== Mus musculus Calcipressin-1 (Rcan1) [Q9JHG6] ==

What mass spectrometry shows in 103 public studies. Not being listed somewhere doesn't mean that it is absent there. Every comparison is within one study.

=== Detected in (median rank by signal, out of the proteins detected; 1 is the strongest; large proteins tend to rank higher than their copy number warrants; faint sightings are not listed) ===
- midbrain: #1600 of 5100 (1 study)
- dentate gyrus: #1700 of 3800 (2 studies, 1200 to 2300)
- nucleus accumbens: #2100 of 5400 (1 study)
- hypothalamus: #2300 of 6300 (5 studies, 1700 to 3500)
- frontal cortex: #2300 of 5400 (2 studies, 2200 to 2500)
- corpus callosum: #2300 of 4500 (1 study)
- brain: #2700 of 6000 (26 studies, middle half 2500 to 3400)
- retina: #3100 of 7700 (1 study)
- cerebral cortex: #2900 of 6600 (9 studies, middle half 2200 to 3600)
- cortex: #2700 of 5400 (2 studies, 2400 to 2900)
- gastrocnemius muscle: #2400 of 4300 (2 studies, 1700 to 3100)
- striatum: #2700 of 5700 (7 studies, 1200 to 5300)
- hippocampus: #2900 of 5800 (19 studies, middle half 2400 to 3200)
- skeletal muscle: #2500 of 3800 (3 studies, 1900 to 5200)
- soleus muscle: #2900 of 4800 (1 study)
- sciatic nerve: #3500 of 6700 (4 studies, 3100 to 4900)
- quadriceps muscle: #3000 of 4700 (2 studies, 2400 to 3500)
- primary neurons: #4200 of 9200 (1 study)
- cortical neurons: #3800 of 6900 (3 studies, 2400 to 5500)
- hippocampal neurons: #4000 of 7300 (2 studies, 3200 to 4800)
- cerebellum: #3900 of 6600 (5 studies, 2400 to 4700)
- heart left ventricle: #3500 of 5000 (1 study)
- thalamus: #4800 of 8800 (1 study)
- prefrontal cortex: #4000 of 6200 (3 studies, 3000 to 4200)
- embryonic stem cells: #4700 of 7200 (2 studies, 4300 to 5000)
- embryonic fibroblasts: #5900 of 8800 (1 study)
- subcutaneous adipose tissue: #6000 of 8700 (1 study)

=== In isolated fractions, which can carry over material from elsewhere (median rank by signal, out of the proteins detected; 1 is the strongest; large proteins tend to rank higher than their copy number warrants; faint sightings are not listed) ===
- cerebral cortex, cytosol: #870 of 8200 (1 study)
- hippocampus, cytosol: #860 of 7800 (1 study)
- cerebral cortex, synaptosomes: #1400 of 8100 (1 study)
- brain, extracellular vesicles: #1100 of 3700 (1 study)
- hippocampus, synaptosomes: #1600 of 6600 (2 studies, 1500 to 1700)

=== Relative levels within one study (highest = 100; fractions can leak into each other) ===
- cerebral cortex 100, hippocampus 97, cerebellum 50
- skeletal muscle 100, brain 52, heart 39, gonadal adipose tissue 16
- sciatic nerve 100, dorsal spinal cord 63, paw skin 38, dorsal root ganglion 33
- frontal cortex 100, hippocampus 84, septum 83, striatum 82, down to cerebellum 40

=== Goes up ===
- activated vs naive — primary B cells from mouse lymph nodes — quantified only in Activated control (n=3)
- heterozygous Chchd10 mutant knock-in vs wild type — heart tissue of mice — 1.3× (n=4)

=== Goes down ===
- MYCi361 vs untreated, both activated — primary B cells from mouse lymph nodes — 5.8× (n=3)

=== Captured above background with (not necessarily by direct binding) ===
- BIN1 isoform 1-TurboID vs cytosolic TurboID proximity labeling — streptavidin pull-downs of TurboID-biotinylated proteins from hippocampus-cortex of adult C57BL/6J mice expressing TurboID in neurons after 5 days of biotin in drinking water — 2.3× (n=9)

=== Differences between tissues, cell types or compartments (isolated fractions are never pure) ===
- isolated brain endothelial cells vs full brain tissue — Mus musculus — 4.1× lower (n=4)
- cerebellum vs frontal cortex — Mus musculus — 2.5× lower (n=8)
- dorsal spinal cord vs dorsal root ganglia — Mus musculus — 1.8× higher (n=6)

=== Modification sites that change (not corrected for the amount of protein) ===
- S161 and/or S165 phosphorylation (Q9JHG6): JAK2 V617F vs wild-type JAK2, both untreated — mouse Ba/F3 pro-B cells expressing JAK2 — quantified only in WT untreated (n=4)
- S165 phosphorylation (Q9JHG6): 32 °C vs 37 °C, both in 350 mOsm/l medium — quiescent primary lung fibroblasts from mice, grown to confluence in culture — 1.5× higher (n=2)